## RBM27, RNA-binding protein 27 in Homo sapiens [Q9P2N5] (entries 1 to 205 of 616)

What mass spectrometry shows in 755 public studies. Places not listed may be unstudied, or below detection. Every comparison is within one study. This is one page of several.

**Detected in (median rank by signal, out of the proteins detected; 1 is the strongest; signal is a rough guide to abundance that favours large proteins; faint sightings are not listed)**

- RC-K8 cells  rank 360 of 7800 (1 study)
- JJN-3 cells  rank 800 of 8400 (1 study)
- HaCaT cells (Homo sapiens with Human alphaherpesvirus 1)  rank 710 of 5800 (1 study)
- NCI-H929 cells  rank 900 of 8500 (1 study)
- MD55A3 cells  rank 910 of 7700 (1 study)
- embryoid bodies  rank 910 of 7200 (1 study)
- fibroblasts (Homo sapiens with Human betaherpesvirus 5)  rank 920 of 6900 (1 study)
- OCI-Ly1 cells  rank 1000 of 7900 (1 study)
- stem cell-derived cerebral organoids  rank 890 of 5600 (1 study)
- HEK293T cells (Homo sapiens with Severe acute respiratory syndrome coronavirus 2)  rank 910 of 5200 (1 study)
- CuFi-5 cells  rank 790 of 3700 (1 study)
- HFFF-TERT fibroblasts (Homo sapiens with Human betaherpesvirus 5)  rank 1100 of 7000 (2 studies, 970 to 1200)
- D283 Med cells  rank 1400 of 9600 (1 study)
- A375R cells  rank 1100 of 5600 (1 study)
- KYSE-270 cells  rank 1300 of 8300 (1 study)
- SNU-C5 cells (Homo sapiens with Escherichia coli)  rank 1400 of 9100 (1 study)
- soleus muscle  rank 1100 of 5800 (1 study)
- SU.86.86 cells  rank 1300 of 7900 (1 study)
- embryonic stem cells  rank 1200 of 7100 (6 studies, 840 to 2800)
- SW1990 cells  rank 1200 of 7000 (1 study)
- SNU-C5 cells  rank 1300 of 8000 (1 study)
- renal proximal tubular epithelial cells (Homo sapiens with BK polyomavirus)  rank 1300 of 7500 (1 study)
- renal proximal tubular epithelial cells  rank 1400 of 7500 (1 study)
- THP-1 macrophages (Homo sapiens with Vaccinia virus)  rank 1400 of 7200 (1 study)
- NCM460 cells  rank 580 of 1300 (1 study)
- MCF7 and T47D cells  rank 1400 of 7400 (1 study)
- COR-L24 cells  rank 1500 of 8500 (1 study)
- SCaBER cells  rank 1200 of 5400 (1 study)
- hESC-derived organoids  rank 1400 of 7200 (1 study)
- LNCaP AI cells  rank 1400 of 6700 (1 study)
- Flp-In T-REx 293 cells  rank 1500 of 8300 (1 study)
- BeWo b30 cells  rank 1100 of 4000 (1 study)
- HLE-B3 cells  rank 1200 of 4600 (1 study)
- OVCAR-8 cells  rank 1400 of 6600 (1 study)
- myotubes  rank 1200 of 4800 (1 study)
- BT-20 cells  rank 1600 of 8100 (1 study)
- T-ALL cells  rank 1500 of 7500 (1 study)
- CD34+ hematopoietic stem/progenitor cells  rank 1500 of 7000 (1 study)
- Ewing sarcoma xenograft tumors (Homo sapiens with Mus musculus)  rank 1400 of 5600 (1 study)
- pancreatic cancer cells  rank 1400 of 6300 (3 studies, 980 to 1800)
- urothelial cells  rank 1600 of 7500 (1 study)
- 1321N1 cells  rank 1900 of 11000 (1 study)
- MDA-MB-231-LM2 cells  rank 1400 of 5600 (1 study)
- naive pluripotent stem cells  rank 1200 of 4300 (1 study)
- urothelial cells (Homo sapiens with BK polyomavirus)  rank 1600 of 7500 (1 study)
- SF188 cells  rank 980 of 2800 (1 study)
- H1975 cells  rank 1000 of 3000 (1 study)
- 293T cells (Homo sapiens with Severe acute respiratory syndrome coronavirus 2)  rank 1600 of 7600 (1 study)
- iPSC-derived neural cells  rank 1700 of 8300 (1 study)
- KM12L4a cells  rank 1400 of 5600 (1 study)
- LS180 cells  rank 2000 of 11000 (1 study)
- lymphoma cell lines  rank 1800 of 9100 (1 study)
- pericytes (Homo sapiens with Severe acute respiratory syndrome coronavirus 2)  rank 1500 of 6500 (1 study)
- A549 cells (Homo sapiens with Influenza B virus)  rank 1400 of 5300 (1 study)
- UT-7 cells  rank 1500 of 5900 (1 study)
- pericytes (Homo sapiens with Human immunodeficiency virus 1 with Severe acute respiratory syndrome coronavirus 2)  rank 1600 of 6500 (1 study)
- SIG-M5 cells  rank 1500 of 5800 (1 study)
- LM2 cells  rank 1700 of 7400 (1 study)
- H460 cells  rank 1400 of 4800 (2 studies, 1100 to 1700)
- Kasumi-1 cells  rank 1300 of 4500 (3 studies, 980 to 2100)
- Huh7 cells (Homo sapiens with MERS coronavirus)  rank 1700 of 6900 (1 study)
- cancer cell lines  rank 1700 of 6900 (2 studies, 1400 to 2000)
- cultured cancer cells  rank 1800 of 8300 (1 study)
- Panc 10.05 cells  rank 1500 of 5500 (1 study)
- testis  rank 1500 of 5700 (1 study)
- SK-BR-3 cells  rank 1500 of 5700 (2 studies, 1400 to 1600)
- Ewing sarcoma cells  rank 1700 of 7300 (1 study)
- PNT1A cells  rank 1500 of 5300 (1 study)
- SKM-1 cells  rank 1600 of 6000 (1 study)
- osteosarcoma cells  rank 1700 of 7100 (1 study)
- HEL92.1.7 cells  rank 1600 of 5800 (1 study)
- TEX cells  rank 1700 of 6800 (1 study)
- HUVEC-CS cells  rank 1600 of 5900 (1 study)
- MM6 cells  rank 1600 of 5900 (1 study)
- THP-1 cells (Homo sapiens with Semliki Forest virus)  rank 1500 of 4900 (1 study)
- A549 cells (Homo sapiens with Influenza A virus)  rank 1800 of 7100 (4 studies, 1100 to 3000)
- TT cells  rank 1900 of 8100 (1 study)
- A549 cells (Homo sapiens with Simian adenovirus Y25 with Severe acute respiratory syndrome coronavirus 2)  rank 1700 of 6400 (1 study)
- MEL202 R625G-DEG cells  rank 1900 of 7900 (1 study)
- TIG-3 cells  rank 1800 of 6700 (1 study)
- giant cell tumor of bone cells  rank 1800 of 7000 (1 study)
- EOL-1 cells  rank 1600 of 5900 (1 study)
- SNU-423 cells  rank 1800 of 6600 (1 study)
- ovarian clear cell carcinoma cells  rank 1700 of 6100 (1 study)
- SKOV3-IP1 cells  rank 1700 of 6300 (1 study)
- ME-1 cells  rank 1700 of 5800 (1 study)
- cervical squamous cell carcinoma cells  rank 1800 of 6300 (1 study)
- NCI-H23 cells  rank 1700 of 6100 (2 studies)
- JeKo-1 cells  rank 1600 of 5500 (1 study)
- SCC13 cells  rank 1500 of 4400 (1 study)
- kidney organoids  rank 1300 of 3500 (1 study)
- MIA PaCa-2 cells  rank 1700 of 6100 (8 studies, middle half 1300 to 1900)
- iPSC-derived neuronal cells  rank 2000 of 7600 (1 study)
- iPSC-derived retinal pigment epithelium  rank 1900 of 7600 (1 study)
- NALM-6 cells  rank 2000 of 8100 (1 study)
- Huh7 cells (Homo sapiens with SARS coronavirus)  rank 1800 of 6500 (1 study)
- Calu-3 cells (Homo sapiens with Severe acute respiratory syndrome coronavirus 2)  rank 2000 of 7400 (3 studies, 1300 to 2600)
- PLB-985 cells  rank 1700 of 5900 (1 study)
- A549-hACE2 cells (Homo sapiens with Severe acute respiratory syndrome coronavirus 2)  rank 1900 of 6700 (1 study)
- A549-hACE2 cells  rank 1900 of 6700 (1 study)
- mesangial cells  rank 1900 of 6800 (1 study)
- SK-MEL-28 cells  rank 2400 of 11000 (1 study)
- MCF10A cells  rank 2000 of 7200 (5 studies, 1300 to 2600)
- AML cells  rank 1800 of 5800 (4 studies, 1100 to 3800)
- BT-549 cells  rank 2000 of 7200 (2 studies, 1600 to 2400)
- Hep3B2.1-7 cells  rank 1900 of 6600 (1 study)
- T24 cells  rank 1800 of 6100 (2 studies, 1500 to 2100)
- RPMI-8226 cells  rank 1800 of 6200 (2 studies, 1200 to 2500)
- WM239A cells  rank 2000 of 7200 (1 study)
- LP-1 cells  rank 2100 of 8100 (1 study)
- kidney tubular epithelial cells  rank 2300 of 9200 (1 study)
- GSC456 glioblastoma stem cells  rank 2000 of 7000 (1 study)
- U-87 MG cells  rank 2100 of 7400 (3 studies, 1600 to 2400)
- T47D cells  rank 1800 of 5600 (5 studies, 1100 to 3000)
- Merkel cell carcinoma xenograft tumor (Homo sapiens with Mus musculus)  rank 2500 of 11000 (1 study)
- SW480 cells  rank 2000 of 6900 (7 studies, 1600 to 3100)
- bone marrow plasma cells  rank 1900 of 5900 (1 study)
- HFFF2 cells (Homo sapiens with Human betaherpesvirus 5)  rank 2000 of 6800 (1 study)
- SEM cells  rank 2200 of 8100 (1 study)
- OV81.2 cells  rank 2100 of 7200 (1 study)
- HEK293T cells  rank 1900 of 5800 (34 studies, middle half 1600 to 2600)
- K029A cells  rank 2000 of 6600 (1 study)
- induced pluripotent stem cells  rank 2100 of 7500 (16 studies, middle half 1600 to 2300)
- pericytes  rank 2000 of 6500 (1 study)
- HCT-15 cells  rank 1900 of 5900 (2 studies, 1400 to 2400)
- Calu-3 cells  rank 2100 of 7400 (2 studies, 1800 to 2500)
- HaCaT cells  rank 2100 of 7100 (4 studies, 740 to 2600)
- PSN1 cells  rank 2300 of 8900 (1 study)
- bone marrow mesenchymal stem cells  rank 2100 of 7100 (1 study)
- MelJuSo cells  rank 2000 of 6700 (1 study)
- Huh7 cells (Homo sapiens with Severe acute respiratory syndrome coronavirus 2)  rank 1900 of 5900 (2 studies, 1800 to 2100)
- SD-1 cells  rank 1900 of 5700 (1 study)
- fibroblasts (Homo sapiens with human cytomegalovirus)  rank 2000 of 6600 (1 study)
- trophectoderm-like cells  rank 2300 of 8600 (1 study)
- U937 cells  rank 1900 of 5800 (5 studies, 1200 to 2200)
- HMC3 cells  rank 2300 of 8100 (2 studies, 2200 to 2300)
- AsPC-1 cells  rank 1900 of 5300 (2 studies, 1600 to 2100)
- HFFF-TERT fibroblasts (Homo sapiens with Vaccinia virus)  rank 2100 of 6900 (2 studies, 1900 to 2400)
- OCI-AML3 cells  rank 1700 of 4300 (3 studies, 1500 to 2700)
- glioma stem cells  rank 2300 of 8500 (2 studies, 1500 to 3200)
- lymphoblastoid cells  rank 1500 of 3600 (2 studies)
- mammary epithelial and breast cancer cell lines  rank 1700 of 4300 (1 study)
- HFFF-TERT fibroblasts  rank 2100 of 6900 (2 studies, 1800 to 2400)
- iPSC-derived midbrain progenitor cells  rank 2100 of 6700 (1 study)
- NCI-H1568 cells  rank 2200 of 7200 (1 study)
- foreskin fibroblasts  rank 2200 of 7200 (1 study)
- LM3 cells  rank 1900 of 5300 (1 study)
- H9 embryonic stem cells  rank 1700 of 4600 (1 study)
- OCI-AML5 cells  rank 2000 of 5900 (1 study)
- Mast97 cells  rank 2400 of 8700 (1 study)
- SET-2 cells  rank 2000 of 5900 (1 study)
- PeTa cells  rank 1600 of 3700 (1 study)
- A549 cells (Homo sapiens with Human adenovirus C serotype 5)  rank 1900 of 5600 (1 study)
- gastric cancer cell lines  rank 2200 of 7500 (1 study)
- OVCAR-3 cells  rank 2400 of 8700 (2 studies, 2100 to 2700)
- bladder cancer cell lines  rank 1800 of 4900 (1 study)
- MAST109 cells  rank 2400 of 8700 (1 study)
- SK-OV-3 cells  rank 1600 of 3900 (1 study)
- 293T cells  rank 1900 of 5400 (2 studies, 1600 to 2200)
- KCNR cells  rank 2400 of 8700 (1 study)
- RS4;11 cells  rank 2000 of 5800 (1 study)
- MDA-MB-435 cells  rank 1200 of 2000 (1 study)
- Ramos cells  rank 1900 of 5500 (4 studies, 1700 to 3100)
- HPAC cells  rank 2100 of 6100 (1 study)
- SW480 and SW620 cells  rank 1600 of 3700 (1 study)
- K562 cells  rank 2000 of 6000 (22 studies, middle half 1600 to 2400)
- MOLM-13 cells  rank 2300 of 7600 (2 studies, 1900 to 2700)
- CD4+ T cells  rank 2300 of 7700 (2 studies, 2200 to 2400)
- VL-17A cells  rank 2100 of 6100 (1 study)
- U2OS cells  rank 2100 of 6400 (15 studies, middle half 1700 to 2700)
- HPAF-II cells  rank 1900 of 4900 (1 study)
- Mono-Mac-6 cells  rank 2100 of 6000 (1 study)
- SH-SY5Y cells  rank 2300 of 7500 (12 studies, middle half 2100 to 2900)
- THP-1 cells  rank 2100 of 5900 (12 studies, middle half 1400 to 2600)
- OCI-AML2 cells  rank 1900 of 5200 (2 studies, 1900 to 2000)
- GAMG cells  rank 2200 of 7000 (2 studies, 1700 to 2800)
- 1BR3-hTERT cells  rank 2300 of 7400 (1 study)
- pancreatic cancer cell lines  rank 1600 of 3500 (1 study)
- Caco-2 cells  rank 2100 of 6000 (4 studies, 1900 to 2500)
- PL-21 cells  rank 2100 of 5700 (1 study)
- LS1034 cells  rank 2400 of 7900 (1 study)
- prostate cancer cells  rank 2500 of 8400 (2 studies, 2100 to 2900)
- U1 cells (Homo sapiens with Human immunodeficiency virus 1)  rank 2200 of 6400 (1 study)
- HEK293 cells  rank 2200 of 6500 (38 studies, middle half 1800 to 2900)
- SK-MEL-147 cells  rank 2400 of 8000 (1 study)
- WaGa cells (Homo sapiens with Merkel cell polyomavirus)  rank 1800 of 4200 (1 study)
- PC-3 cells  rank 2200 of 6600 (8 studies, middle half 1800 to 2800)
- BLM cells  rank 2400 of 7700 (1 study)
- intracellular in epithelial cells (Pseudomonas aeruginosa with Homo sapiens)  rank 1800 of 4200 (1 study)
- lentoid bodies  rank 2600 of 8700 (1 study)
- MOLT-4 cells  rank 2100 of 5600 (2 studies, 1900 to 2200)
- RKO cells  rank 2200 of 6500 (6 studies, 1700 to 3000)
- HT-1080 cells  rank 2500 of 8200 (3 studies, 2500 to 2600)
- MEG-01 cells  rank 2400 of 7300 (2 studies, 2100 to 2700)
- colorectal cancer organoids  rank 2200 of 6200 (1 study)
- MCF-7 cells  rank 2200 of 6400 (19 studies, middle half 1800 to 2500)
- pluripotent stem cells  rank 2100 of 5600 (1 study)
- MV4-11 cells  rank 2200 of 6300 (6 studies, 1300 to 3700)
- Caco-2 cells (Homo sapiens with Severe acute respiratory syndrome coronavirus 2)  rank 2000 of 5100 (4 studies, 980 to 2800)
- mammary xenograft tumor (Homo sapiens with Mus musculus)  rank 2500 of 8100 (1 study)
- peripheral blood AML blasts  rank 2100 of 5500 (1 study)
- ERα-CALUX cells  rank 2000 of 4700 (1 study)
- ML-2 cells  rank 2200 of 5800 (1 study)
- iPS cells  rank 1800 of 3800 (4 studies, 1500 to 2400)
- MDA-MB-231 cells  rank 2200 of 5700 (23 studies, middle half 1800 to 2700)